Title: PF3D7_1200800 Serine/threonine protein kinase, FIKK family, Plasmodium falciparum [Q8I637]

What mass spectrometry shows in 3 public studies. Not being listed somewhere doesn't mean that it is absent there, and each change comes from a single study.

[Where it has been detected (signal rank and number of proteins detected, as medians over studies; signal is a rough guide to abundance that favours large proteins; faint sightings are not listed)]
* stage V gametocytes | #1400 of 2300 (1 study)
* cultured cells | #1900 of 4100 (1 study)
* gametocytes | #2800 of 4300 (1 study)
* asexual blood stage (Plasmodium falciparum with Homo sapiens) | #3500 of 5900 (1 study)